Title: TG 18:0_22:4_22:4

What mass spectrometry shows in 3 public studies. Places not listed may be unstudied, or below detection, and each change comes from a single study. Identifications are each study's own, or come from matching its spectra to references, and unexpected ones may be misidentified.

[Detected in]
MIA PaCa-2 cells (Homo sapiens) — 2 studies
PANC-1 cells (Homo sapiens) — 1 study
bone marrow-derived macrophages (Mus musculus) — 1 study